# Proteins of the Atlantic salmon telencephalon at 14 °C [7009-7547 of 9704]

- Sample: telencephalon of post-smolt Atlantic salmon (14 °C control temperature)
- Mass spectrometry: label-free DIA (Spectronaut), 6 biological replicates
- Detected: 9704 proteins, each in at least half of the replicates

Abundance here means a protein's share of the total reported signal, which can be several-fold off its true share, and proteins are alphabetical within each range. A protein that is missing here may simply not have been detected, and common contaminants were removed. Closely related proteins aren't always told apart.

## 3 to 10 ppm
acetyl-CoA carboxylase (acaca); Acyl-coenzyme A thioesterase 8 (ACOT8); Acyl-coenzyme A oxidase (ACOX3); AKT-interacting protein (aktip); AMP deaminase (AMPD3); Aprataxin and PNK-like factor isoform X1 (aplf); Androgen-induced proliferation inhibitor (APRIN); Beclin-1 (becn1); Flavin reductase (BLVRB); Biorientation of chromosomes in cell division protein 1-like 1 (bod1l1); BRCA1-associated protein (brap); Cilia- and flagella-associated protein 36 (CC104); Coiled-coil domain-containing protein 93 (CCD93); Coiled-coil domain-containing protein 127 (ccdc127); Coiled-coil domain-containing protein 25 (ccdc25).
Cingulin-like protein 1 (cgnl1); Protein Churchill (CHUR); Probable cytosolic iron-sulfur protein assembly protein ciao1-A (ciao1a); CL011 protein isoform X1 (cl011); poly(A)-specific ribonuclease (cnot8); Canopy-1 (CNPY1); Contactin-5 (cntn5); Conserved oligomeric Golgi complex subunit 6 (COG6); Protein cereblon (crbn); Adapter molecule crk (CRK); CWC15 homolog (CWC15); Cytohesin-3 (cyth3); Death-associated protein-like 1-B (DAL1B); Dysbindin domain-containing protein 1 isoform X1 (dbnd1); Protein DENND6A (dennd6a).
DEP domain-containing protein 5 isoform X1 (depdc5); RNA helicase (dhx36); Dematin isoform X1 (dmtn); Dynamin-2 (dnm2); Elongation factor Tu GTP-binding domain-containing protein 1 (eftud1); Elongator complex protein 3 (elp3); Ribosomal RNA small subunit methyltransferase NEP1 (emg1); Ectonucleoside triphosphate diphosphohydrolase 1 (entpd1); Protein 4.1 isoform X1 (epb41); Exosome complex component RRP46 isoform X1 (exosc5); BRISC complex subunit Abro1 isoform X1 (fam175b); Polyphosphoinositide phosphatase (fig4); peptidylprolyl isomerase (FKB11); Pre-mRNA-splicing regulator WTAP (FL2D); Tyrosine-protein kinase (FYN).
Glucose-fructose oxidoreductase domain-containing protein 1 (gfod1); Geranylgeranyl pyrophosphate synthetase (GGPPS); Glutamate receptor (grid2); GSK3-beta interaction protein (gskip); guanylate kinase (guk1); Histone deacetylase (HDA1B); Histone deacetylase 10 isoform X1 (hdac10); E3 ubiquitin-protein ligase (hectd1); Huntingtin-interacting protein 1-related protein isoform X1 (hip1r); Hydroxylysine kinase (hykk); Eukaryotic translation initiation factor 4E-1A (IF4EA); Integrin beta (ITB2); Junctional adhesion molecule C isoform X1 (jam3); Capping protein inhibiting regulator of actin dynamics isoform X2 (kiaa1211); Kaptin (KPTN).
La-related protein 7 (larp7); Galectin-3-binding protein (LG3BP); protein-histidine N-methyltransferase (LOC100195551); Dystrobrevin (LOC100195747); dipeptidyl-peptidase I (LOC100196094); SH2 domain-containing adapter protein D (LOC100196527); Tensin-1 isoform X1 (LOC100286503); Atlastin-2 isoform X1 (LOC100380671); Tensin-2 isoform X1 (LOC100380686); Polymerase delta-interacting protein 3 isoform X1 (LOC100380702); Protein FAM134A (LOC100380703); Signal recognition particle receptor subunit alpha (LOC100380712); Ras GTPase-activating-like protein IQGAP1 (LOC100380768); Protein furry homolog-like isoform X1 (LOC106560257); Uncharacterized protein KIAA1211 homolog isoform X1 (LOC106560277).
Desmoplakin-like isoform X1 (LOC106560365); Protein FAM102B-like isoform X1 (LOC106560442); Membrane-associated guanylate kinase, WW and PDZ domain-containing protein 2-like isoform X1 (LOC106560732); Ubiquinone biosynthesis protein (LOC106560911); Nucleoporin NUP42 (LOC106561161); Hypoxanthine-guanine phosphoribosyltransferase-like isoform X1 (LOC106561348); Protein C12orf4 homolog isoform X1 (LOC106561360); Uridylate-specific endoribonuclease (LOC106561416); Spermatid perinuclear RNA-binding protein (LOC106561621); 5'-nucleotidase domain-containing protein 3-like (LOC106561707); RNA helicase (LOC106562086); Alpha-parvin-like (LOC106562110); Tight junction protein ZO-1-like isoform X1 (LOC106562151); Tumor necrosis factor receptor type 1-associated DEATH domain protein (LOC106562229); Dual specificity protein phosphatase 22-A-like isoform X1 (LOC106562285).
Trimethyllysine dioxygenase, mitochondrial (LOC106563395); Protein TSSC4 (LOC106563531); Sodium/hydrogen exchanger (LOC106563705); Nuclear pore complex protein Nup155-like isoform X1 (LOC106563918); Glutamate receptor (LOC106563992); Phosphodiesterase (LOC106564111); AP-1 complex subunit mu-2-like (LOC106564498); Protein transport protein SEC23 (LOC106564604); Nuclear pore complex protein Nup133-like (LOC106564728); Apoptosis-stimulating of p53 protein 2-like isoform X1 (LOC106564779); EGF-containing fibulin-like extracellular matrix protein 1 isoform X1 (LOC106564782); E2/E3 hybrid ubiquitin-protein ligase UBE2O-like isoform X1 (LOC106564911); SWI/SNF-related matrix-associated actin-dependent regulator of chromatin subfamily E member 1-like isoform X1 (LOC106564954); Ubiquitin-associated protein 2-like isoform X1 (LOC106565184); Ral GTPase-activating protein subunit beta-like isoform X1 (LOC106565273).
Arrestin domain-containing protein 1-like isoform X1 (LOC106565553); Protein PRRC2B-like isoform X1 (LOC106565653); Nuclear pore complex protein Nup214-like isoform X1 (LOC106565702); Membrane metallo-endopeptidase-like 1 isoform X1 (LOC106565710); Prothymosin alpha-like isoform X1 (LOC106565712); D-arabinitol 2-dehydrogenase [ribulose-forming] (LOC106565741); PRA1 family protein (LOC106565746); DNA topoisomerase I (LOC106565779); 6-phosphofructo-2-kinase/fructose-2, 6-bisphosphatase 4-like isoform X2 (LOC106565814); Rho guanine nucleotide exchange factor 10-like protein isoform X1 (LOC106565901); DNA helicase (LOC106565902); Kazrin-like isoform X1 (LOC106565964); Voltage-dependent calcium channel subunit alpha-2/delta-2-like isoform X1 (LOC106566000); Importin-9 (LOC106566056); Ubiquitin-like modifier-activating enzyme 1 (LOC106566065).
Cytochrome c oxidase subunit NDUFA4-like (LOC106566125); Dedicator of cytokinesis protein 3-like (LOC106566212); Stabilin-1-like (LOC106566251); Arginine-glutamic acid dipeptide repeats protein-like (LOC106566301); Methyl-CpG-binding protein 2-like (LOC106566345); FYVE, RhoGEF and PH domain-containing protein 1-like (LOC106566349); Arf-GAP with SH3 domain, ANK repeat and PH domain-containing protein 2-like isoform X1 (LOC106566627); E3 ubiquitin-protein ligase TRIM33-like isoform X1 (LOC106566845); Mitochondrial carrier homolog 1-like isoform X1 (LOC106566941); Signal transducer and activator of transcription (LOC106567004); YTH domain-containing family protein (LOC106567220); Rap1 GTPase-activating protein 1-like isoform X5 (LOC106567251); Zinc finger protein ZPR1-like (LOC106567639); Junctional adhesion molecule C-like (LOC106567734); Rho guanine nucleotide exchange factor 9 (LOC106567797).
UDP-glucuronosyltransferase-like isoform X1 (LOC106567841); Rho-related GTP-binding protein RhoG-like (LOC106567855); Nuclear pore complex protein Nup98-Nup96 (LOC106567908); Netrin receptor UNC5 (LOC106568183); Kinesin-like protein (LOC106568303); fructose-bisphosphatase (LOC106568356); Rab GTPase-activating protein 1-like isoform X1 (LOC106568376); Integrin alpha-2-like (LOC106568399); UV excision repair protein RAD23 (LOC106568459); Protein Hook homolog 3-like (LOC106568554); Disks large homolog 1-like isoform X1 (LOC106568684); Phosphodiesterase (LOC106568722); Ras-related protein Rab-6B-like (LOC106568768); Noelin-like isoform X1 (LOC106568818); Histone deacetylase complex subunit SAP130-like isoform X1 (LOC106568889).
Protein phosphatase 1L (LOC106568925); Ras GTPase-activating protein nGAP-like isoform X1 (LOC106569068); Voltage-dependent R-type calcium channel subunit alpha-1E-like isoform X1 (LOC106569134); HECT-type E3 ubiquitin transferase (LOC106569213); Alpha/beta hydrolase domain-containing protein 17A-like (LOC106569516); Transportin-1-like (LOC106569531); cathepsin X (LOC106569716); DnaJ homolog subfamily B member 4-like (LOC106569754); Sodium channel protein (LOC106569797); Integrator complex subunit 3-like isoform X1 (LOC106569880); Metastasis suppressor protein 1-like isoform X1 (LOC106569924); Palmitoyl-protein thioesterase 1-like (LOC106570032); Tripartite motif-containing protein 46-like isoform X1 (LOC106570101); LIX1-like protein (LOC106570188); non-specific serine/threonine protein kinase (LOC106570344).
Protein tyrosine phosphatase type IVA 3 (LOC106570418); Tax1-binding protein 1 homolog A-like (LOC106570524); Insulin-like growth factor 2 mRNA-binding protein 3 isoform X1 (LOC106570533); SH3 domain-binding protein 5 (LOC106570686); Regulating synaptic membrane exocytosis protein 3-like (LOC106570720); non-specific serine/threonine protein kinase (LOC106570786); Zinc finger FYVE domain-containing protein 1-like isoform X1 (LOC106571063); Rab-like protein 6 isoform X2 (LOC106571245); Crooked neck-like protein 1 (LOC106571265); Plasminogen (LOC106571394); Inverted formin-2-like isoform X1 (LOC106571473); Kelch repeat and BTB domain-containing protein 11-like (LOC106571624); Golgi resident protein GCP60-like isoform X1 (LOC106571761); Contactin-4-like isoform X1 (LOC106572063); Polypeptide N-acetylgalactosaminyltransferase 16-like (LOC106572178).
Eukaryotic translation initiation factor 4B-like isoform X1 (LOC106572753); Copine-5-like (LOC106572805); SRSF protein kinase 1-like isoform X1 (LOC106572836); Copine-8-like (LOC106572842); Isocitrate dehydrogenase (LOC106573004); Kinesin-like protein KIF21A isoform X4 (LOC106573106); Synembryn (LOC106573298); Complement C4-B (LOC106573398); Protein 4.1-like (LOC106573466); Ras-related protein Rab-8A-like (LOC106573548); Ran-binding protein 3-like isoform X1 (LOC106573555); Gigaxonin-like isoform X1 (LOC106573688); Calmodulin-regulated spectrin-associated protein 2-like isoform X2 (LOC106574165); WD repeat, SAM and U-box domain-containing protein 1 (LOC106574230); CLIP-associating protein 1-like isoform X1 (LOC106574260).
Intersectin-1-like isoform X1 (LOC106574310); inositol-3-phosphate synthase (LOC106574492); Alpha-1,3/1,6-mannosyltransferase ALG2 (LOC106574526); 28S ribosomal protein S9, mitochondrial-like (LOC106574616); Interferon-induced protein 44-like (LOC106575246); Cytoplasmic protein (LOC106575249); Protein FAM171B-like (LOC106575528); protein-serine/threonine phosphatase (LOC106575604); Gamma-crystallin M2-like (LOC106575866); Zinc finger CCCH domain-containing protein 13-like isoform X4 (LOC106575915); UPF0606 protein KIAA1549-like (LOC106576037); Signal peptide, CUB and EGF-like domain-containing protein 1 isoform X1 (LOC106576154); Membrane-associated guanylate kinase, WW and PDZ domain-containing protein 2-like (LOC106576364); Protein FAM3C-like (LOC106576502); tRNA N6-adenosine threonylcarbamoyltransferase (LOC106576589).
ELKS/Rab6-interacting/CAST family member 1-like (LOC106576657); Rab11 family-interacting protein 2-like (LOC106576815); cGMP-dependent protein kinase (LOC106577002); Multiple inositol polyphosphate phosphatase 1 (LOC106577007); Ryanodine receptor 2-like (LOC106577262); protein-tyrosine-phosphatase (LOC106577623); Annexin A7-like (LOC106577754); PERQ amino acid-rich with GYF domain-containing protein 1-like isoform X1 (LOC106577760); Apoptotic chromatin condensation inducer in the nucleus-like isoform X1 (LOC106577794); Vang-like protein (LOC106577852); Chloride channel protein (LOC106577864); Uncharacterized protein C7orf43 homolog (LOC106577918); Phosphatidylinositol-3,5-bisphosphate 3-phosphatase (LOC106577923); Phosphofurin acidic cluster sorting protein 1-like isoform X1 (LOC106578017); Semaphorin-4F-like (LOC106578059).
Dysferlin-like (LOC106578147); Protein phosphatase methylesterase 1 (LOC106578192); Angiotensin-converting enzyme (LOC106578314); RNA-binding protein 42 (LOC106578518); Neuropilin (LOC106578544); HECT-type E3 ubiquitin transferase (LOC106578613); Tyrosine-protein kinase (LOC106578703); Protein MEMO1 (LOC106578779); Protein quaking-A-like isoform X1 (LOC106578914); E3 ubiquitin-protein ligase UBR5-like isoform X1 (LOC106579145); Unconventional myosin-Id-like (LOC106579321); Transporter (LOC106579373); Importin-4-like isoform X1 (LOC106579624); Phosphodiesterase (LOC106580051); Tyrosine-protein kinase receptor (LOC106580092).
Heterogeneous nuclear ribonucleoprotein K (LOC106580094); G kinase-anchoring protein 1-like (LOC106580166); Protein disulfide-isomerase (LOC106580339); Rabphilin-3A-like (LOC106580372); Golgin subfamily A member 3-like isoform X1 (LOC106580461); Protein DEK-like isoform X1 (LOC106580504); BAG family molecular chaperone regulator 4-like (LOC106580575); Tapasin-related protein-like (LOC106580779); Kinesin light chain (LOC106580868); Synaptosomal-associated protein (LOC106580895); Neurobeachin-like isoform X1 (LOC106580977); Probable C-mannosyltransferase DPY19L1 (LOC106581155); Autophagy protein 5 (LOC106581183); KH domain-containing, RNA-binding, signal transduction-associated protein 1-like isoform X1 (LOC106581236); A-kinase anchor protein 1, mitochondrial-like (LOC106581263).
Protein-tyrosine sulfotransferase (LOC106581522); Fibronectin type-III domain-containing protein 3A-like (LOC106581557); Fibronectin type-III domain-containing protein 3A-like (LOC106581560); Collagen alpha-1(XVIII) chain-like isoform X2 (LOC106581675); ATP-dependent RNA helicase (LOC106581870); Ras-related protein Rab-9A-like (LOC106581920); GRIP and coiled-coil domain-containing protein 2-like isoform X2 (LOC106582185); Coenzyme Q-binding protein COQ10 homolog B, mitochondrial-like (LOC106582315); NEDD8-conjugating enzyme UBE2F-like (LOC106582389); 1-acyl-sn-glycerol-3-phosphate acyltransferase gamma-like isoform X2 (LOC106582438); Lipolysis-stimulated lipoprotein receptor-like (LOC106582499); DnaJ homolog subfamily B member 6-like (LOC106582508); Beta-galactosidase (LOC106582563); Sodium/hydrogen exchanger (LOC106582892); Extended synaptotagmin-1-like isoform X1 (LOC106583158).
Anion exchange protein (LOC106583168); Metabotropic glutamate receptor 3 (LOC106583186); Endoplasmic reticulum lectin (LOC106583228); SWI/SNF complex subunit SMARCC2-like isoform X1 (LOC106583239); Inositol polyphosphate 1-phosphatase-like (LOC106583335); Podocalyxin-like protein 2 isoform X1 (LOC106583720); Arf-GAP with coiled-coil, ANK repeat and PH domain-containing protein (LOC106583764); Serine/arginine repetitive matrix protein 2-like isoform X1 (LOC106583906); Ataxin-2-like protein (LOC106583936); UPF0690 protein C1orf52 homolog (LOC106584048); Cadherin-2-like (LOC106584192); Protein zyg-11 homolog isoform X1 (LOC106584282); Nucleobindin-2-like (LOC106584632); Adipocyte enhancer-binding protein 1-like isoform X1 (LOC106584911); THO complex subunit 5 homolog (LOC106585010).
Erlin-2-like isoform X1 (LOC106585112); Keratin, type I cytoskeletal 18-like isoform X1 (LOC106585415); glutamine--fructose-6-phosphate transaminase (isomerizing) (LOC106585600); Trans-Golgi network integral membrane protein 2-like isoform X1 (LOC106585618); Ubiquitin-associated protein 2-like isoform X7 (LOC106585693); Ataxin-2-like isoform X1 (LOC106585853); Phosphate transporter (LOC106585937); WD repeat and FYVE domain-containing protein 3-like (LOC106585953); Sterol 26-hydroxylase, mitochondrial-like (LOC106586130); Oxysterol-binding protein (LOC106586252); E3 SUMO-protein ligase RanBP2-like isoform X1 (LOC106586530); Neuropathy target esterase-like isoform X1 (LOC106586907); DNA-directed RNA polymerase II subunit GRINL1A (LOC106587321); Coatomer subunit beta (LOC106587533); Switch-associated protein 70-like isoform X1 (LOC106587550).
Uncharacterized protein DR_0269 (LOC106587904); Tumor protein p53-inducible protein 11 (LOC106587948); Sodium channel subunit beta-1-like (LOC106588237); Protein prune homolog isoform X1 (LOC106588342); Protein shisa-7-like isoform X1 (LOC106588449); Prolyl endopeptidase (LOC106588491); Regulator of G-protein signaling 6-like isoform X1 (LOC106588600); Triple functional domain protein-like isoform X1 (LOC106588690); gamma-glutamylcyclotransferase (LOC106588758); Wiskott-Aldrich syndrome protein family member (LOC106588772); Non-syndromic hearing impairment protein 5-like isoform X1 (LOC106588856); SRC kinase signaling inhibitor 1-like isoform X1 (LOC106589319); Stress-activated protein kinase JNK (LOC106589346); Protein quaking-A-like (LOC106589438); Lethal(2) giant larvae protein homolog 2-like (LOC106589453).
Uncharacterized protein LOC106589505 isoform X1 (LOC106589505); Retinoic acid receptor responder protein 2 (LOC106590176); Solute carrier family 12 member 7-like isoform X1 (LOC106590280); Serine/threonine-protein kinase RIO3 (LOC106590364); Ankyrin-3-like (LOC106591029); Zinc finger and BTB domain-containing protein 14-like (LOC106591122); LIM domain-binding protein 1 isoform X1 (LOC106591328); Serine hydroxymethyltransferase (LOC106591425); NACHT, LRR and PYD domains-containing protein 12-like isoform X1 (LOC106592313); Low-density lipoprotein receptor-related protein 1-like (LOC106592319); E3 ubiquitin-protein ligase TRAF6 (LOC106592685); Ensconsin-like (LOC106592749); Uncharacterized protein LOC106592921 (LOC106592921); Protein NOXP20-like (LOC106594418); Sister chromatid cohesion protein PDS5 homolog A-like (LOC106594457).
Uncharacterized protein DDB_G0290685-like (LOC106594696); Vacuolar protein sorting-associated protein 8 homolog (LOC106594890); NACHT, LRR and PYD domains-containing protein 1-like (LOC106595029); Trichohyalin-like (LOC106595184); Activating transcription factor 7-interacting protein 1-like (LOC106595583); Lethal(2) giant larvae protein homolog 1-like (LOC106595760); Tetraspanin (LOC106595881); EMILIN-2-like (LOC106595984); ubiquitinyl hydrolase 1 (LOC106596990); Anion exchange protein (LOC106597086); Protein 4.1 homolog (LOC106597569); Huntingtin-like (LOC106598210); Uncharacterized protein C19orf47 homolog isoform X1 (LOC106598979); Armadillo repeat-containing protein 1 (LOC106599443); RanBP-type and C3HC4-type zinc finger-containing protein 1-like isoform X1 (LOC106599747).
5-beta-cholestane-3-alpha,7-alpha-diol 12-alpha-hydroxylase-like (LOC106599889); Phosphofurin acidic cluster sorting protein 2-like (LOC106599953); Caspase-8-like (LOC106600207); Insulin-like growth factor 2 mRNA-binding protein 1 isoform X1 (LOC106600828); Zinc finger protein 839 isoform X1 (LOC106601004); KN motif and ankyrin repeat domain-containing protein 2-like (LOC106601060); Insulin-like growth factor-binding protein complex acid labile subunit (LOC106601095); Ubiquitin domain-containing protein UBFD1-like isoform X1 (LOC106601113); E3 ubiquitin-protein ligase (LOC106601396); STE20-related kinase adapter protein alpha-like isoform X1 (LOC106601607); MIF4G domain-containing protein B isoform X1 (LOC106601806); Smith-Magenis syndrome chromosomal region candidate gene 8 protein-like (LOC106602080); Calcium uptake protein 3, mitochondrial-like (LOC106602197); UPF0687 protein C20orf27 homolog (LOC106602222); Lipopolysaccharide-responsive and beige-like anchor protein (LOC106602360).
Lipopolysaccharide-responsive and beige-like anchor protein (LOC106602365); F-box only protein 41-like (LOC106602765); Radial spoke head protein 6 homolog A-like (LOC106603090); Protein AATF-like (LOC106603273); Ephrin-B1-like (LOC106603306); Teneurin-1-like isoform X1 (LOC106603321); Non-histone chromosomal protein HMG-14A-like (LOC106603327); Active breakpoint cluster region-related protein-like (LOC106603511); Sodium/potassium-transporting ATPase subunit beta (LOC106603606); Junctional adhesion molecule C-like (LOC106603674); Tripartite motif-containing protein 16-like (LOC106603685); Proton-coupled amino acid transporter 1-like (LOC106604190); Syntaxin-5-like (LOC106604387); Cytochrome c oxidase assembly protein COX15 homolog (LOC106604458); Sidoreflexin (LOC106604472).
Leucine-rich repeat and immunoglobulin-like domain-containing nogo receptor-interacting protein 2 isoform X1 (LOC106604562); Choline transporter-like protein (LOC106604635); Solute carrier family 25 member 51-like (LOC106604779); guanylate cyclase (LOC106604839); Fructose-bisphosphate aldolase (LOC106604855); Serine/threonine-protein phosphatase 2A 55 kDa regulatory subunit B (LOC106604865); Rho guanine nucleotide exchange factor 37-like isoform X1 (LOC106604931); Alpha-galactosidase (LOC106605016); MAP7 domain-containing protein 1-like isoform X1 (LOC106605129); BCL2-associated athanogene 6 (LOC106605214); Uncharacterized protein LOC106605344 isoform X1 (LOC106605344); DnaJ homolog subfamily C member 27 isoform X1 (LOC106605409); Protein 4.1-like (LOC106606079); Oxidoreductase GLYR1 isoform X2 (LOC106606272); Nuclear pore complex protein Nup85 (LOC106606607).
ribonuclease Z (LOC106606945); ABI gene family member 3-like isoform X1 (LOC106607465); Serine/threonine-protein phosphatase 4 regulatory subunit 3-like isoform X1 (LOC106607635); Uncharacterized protein C1orf198 homolog (LOC106607800); RalBP1-associated Eps domain-containing protein 1-like isoform X1 (LOC106607814); Delta(14)-sterol reductase LBR (LOC106607865); WD repeat-containing protein 26-like isoform X1 (LOC106607896); polyribonucleotide nucleotidyltransferase (LOC106607983); Neuroblastoma-amplified sequence-like (LOC106608366); Transcription factor p65 homolog (LOC106608684); Mitochondrial inner membrane protein OXA1L-like (LOC106608836); Echinoderm microtubule-associated protein-like 1 isoform X1 (LOC106608927); Tudor domain-containing protein 7B-like isoform X1 (LOC106608959); NACHT, LRR and PYD domains-containing protein 1-like isoform X1 (LOC106608975); N-alpha-acetyltransferase 40 (LOC106609028).
TOM1-like protein 2 isoform X1 (LOC106609750); Thyrotropin-releasing hormone-degrading ectoenzyme-like (LOC106609849); Lipopolysaccharide-responsive and beige-like anchor protein (LOC106610194); Calcium uniporter protein (LOC106610343); Protein phosphatase 1G-like (LOC106610676); Nuclear receptor-binding protein-like isoform X1 (LOC106610747); Uncharacterized protein crybg1a isoform X1 (LOC106610761); Aminopeptidase (LOC106610934); Transmembrane protein KIAA1109 homolog isoform X1 (LOC106610942); Regulator of G-protein signaling 6-like isoform X1 (LOC106611071); Protein phosphatase 1 regulatory subunit 21 (LOC106611138); Melanoma inhibitory activity protein 3-like isoform X1 (LOC106611179); ribose-5-phosphate isomerase (LOC106611309); Zinc finger FYVE domain-containing protein 26 (LOC106611478); Protein farnesyltransferase/geranylgeranyltransferase type-1 subunit alpha-like (LOC106611536).
Rap guanine nucleotide exchange factor 2-like isoform X1 (LOC106611555); Protein transport protein Sec24B-like isoform X1 (LOC106611633); Cleavage stimulation factor subunit 2-like isoform X1 (LOC106611711); C-terminal-binding protein 1-like isoform X1 (LOC106611936); glutamine--fructose-6-phosphate transaminase (isomerizing) (LOC106611946); EH domain-containing protein 1-like (LOC106612088); Glutathione peroxidase (LOC106612297); ATP-dependent RNA helicase SUPV3L1, mitochondrial (LOC106612443); Huntingtin-interacting protein 1-like isoform X1 (LOC106612577); Serine/arginine-rich splicing factor 7-like isoform X2 (LOC106612606); Glycerophosphodiester phosphodiesterase domain-containing protein 5-like isoform X1 (LOC106613071); Epidermal growth factor receptor substrate 15-like 1 isoform X1 (LOC106613682); Mitochondrial import inner membrane translocase subunit TIM44 (LOC106613715); Neurocan core protein-like (LOC106613725); Leucine-rich repeat-containing protein 7-like isoform X1 (LOC106613881).
Protein Hook homolog 1-like (LOC106613947); E3 ubiquitin-protein ligase LRSAM1 (lrsam1); Lysozyme C II (LYSC2); non-specific serine/threonine protein kinase (MAPK2); non-specific serine/threonine protein kinase (mark3); DNA replication licensing factor MCM3 (MCM3); N6-adenosine-methyltransferase 70 kDa subunit (mettl3); Protein O-GlcNAcase (mgea5); Target of rapamycin complex subunit lst8 (mlst8); Cyanocobalamin reductase / alkylcobalamin dealkylase (MMAC); Mitochondrial inner membrane protein Mpv17 (MPV17); Motile sperm domain-containing protein 2 (MSPD2); Metastasis-associated protein MTA1 (mta1); N-alpha-acetyltransferase 40 (naa40); Serine/threonine-protein kinase Nek7 isoform X1 (nek7).
NLR family member X1 isoform X1 (nlrx1); RNA methyltransferase NOL1 isoform X1 (nol1); NPC intracellular cholesterol transporter 2 (NPC2); 5'-nucleotidase (nt5e); Netrin-G1 isoform X1 (ntng1); Nuclear RNA export factor 1 (NXF1); Optineurin (optn); Esterase OVCA2 (ovca2); Phosphatidylinositol 4-kinase type 2 (P4K2A); PDZ domain-containing protein 11 isoform X1 (pdzd11); Brain-specific polypeptide PEP-19 (PEP19); Peroxisomal membrane protein PEX14 (pex14); Phosphoglycerate mutase family member 5 (PGAM5); p21-activated protein kinase-interacting protein 1-like (PK1IP); Phosphoinositide phospholipase C (PLCD4).
1-acyl-sn-glycerol-3-phosphate acyltransferase eta (PLCG); Peptidyl-prolyl cis-trans isomerase (PPIF); Peptidyl-prolyl cis-trans isomerase (PPIL3); Inositol hexakisphosphate and diphosphoinositol-pentakisphosphate kinase (ppip5k2); Protein phosphatase 1 regulatory subunit 21 (ppp1r21); Peptidylprolyl isomerase domain and WD repeat-containing protein 1 (ppwd1); Acetyl-CoA carboxylase kinase (prkaa2); Pre-mRNA-splicing factor 38A (prpf38a); 26S protease regulatory subunit 4 (PRS4); Parvalbumin (PRVA); 26S proteasome non-ATPase regulatory subunit 9 (PSMD9); Pumilio homolog 2 isoform X1 (pum2); RNA-binding Raly-like protein isoform X1 (ralyl); Ribonucleoprotein PTB-binding 2 isoform X1 (raver2); Ras-related protein Rab-22A (RB22A).
Ribokinase (rbks); Ran-binding protein 10 (RBP10); Replication factor C subunit 5 (RFC5); Rho-related GTP-binding protein RhoG isoform X1 (rhog); 39S ribosomal protein L30, mitochondrial (RM30); 28S ribosomal protein S14, mitochondrial (RT14); RuvB-like helicase (RUVB1); Transport protein Sec61 subunit alpha (SC61A); Sodium channel protein (scn4a); Serum deprivation-response protein (sdpr); SEC14-like protein 2 isoform X1 (sec14l2); Semaphorin-4D isoform X1 (sema4d); Septin (sept7); [histone H3]-lysine(4) N-methyltransferase (setd7); Sideroflexin-4 (SFXN4).
Epsilon-sarcoglycan isoform X1 (sgce); SH3 domain-containing kinase-binding protein 1 isoform X1 (sh3k1); SH3 and multiple ankyrin repeat domains protein 3 (shank3); Zinc transporter ZIP10 isoform X1 (slc39a10); Transporter (slc6a1); Mothers against decapentaplegic homolog (smad5); Structural maintenance of chromosomes flexible hinge domain-containing protein 1 isoform X1 (smchd1); Sorting nexin-7 isoform X1 (snx7); Sorting nexin-8 isoform X1 (snx8); Sperm surface protein Sp17 isoform X1 (spa17); Sperm-associated antigen 7 homolog (spag7); Spermatogenesis-associated serine-rich protein 2 (spats2); Kunitz-type protease inhibitor 1 (SPIT1); S1 RNA-binding domain-containing protein 1 isoform X1 (srbd1); Lactose-binding lectin l-2 (ssl-2).
Serine/threonine-protein kinase 25 isoform X1 (stk25); Protein SGT1 homolog isoform X1 (sugt1); Ser/Thr-rich protein T10 in DGCR region (T10); TBC1 domain family member 23 (tbc1d23); TBC domain-containing protein kinase-like protein isoform X1 (tbck); Transmembrane emp24 domain-containing protein 10 (TMEDA); DNA topoisomerase (TOP3B); Thyroid receptor-interacting protein 11 (trip11); tRNA (adenine(58)-N(1))-methyltransferase non-catalytic subunit TRM6 (trmt6); CCA tRNA nucleotidyltransferase 1, mitochondrial isoform X1 (TRNT1); Tetratricopeptide repeat protein 27 (ttc27); Speckle targeted PIP5K1A-regulated poly(A) polymerase (tut1); Probable UPF0334 kinase-like protein C1orf57 (U334); Ubiquitin-associated protein 2-like isoform X6 (ubap2l); Ubiquitin-conjugating enzyme E2 R2 isoform X1 (ube2r2).
U3 small nucleolar RNA-associated protein 15 homolog (UTP15); Vesicle-associated membrane protein 3 (VAMP3); Vasodilator-stimulated phosphoprotein (VASP); Vacuolar protein sorting-associated protein 13D isoform X1 (vps13d); Vacuolar protein sorting-associated protein 26B (vps26b); Vesicle transport through interaction with t-SNAREs homolog 1B (vti1b); Ribosome biogenesis protein wdr12 (wdr12); tRNA (guanine-N(7)-)-methyltransferase non-catalytic subunit WDR4 (wdr4); WD repeat-containing protein 92 isoform X1 (wdr92); Prostaglandin reductase 2 (ZADH1); Zinc finger and BTB domain-containing protein 18 isoform X1 (zbtb18); Nucleolar protein of 40 kDa (zcchc17); Zinc finger RNA-binding protein isoform X1 (zfr); Zinc finger protein 280D isoform X1 (znf280d).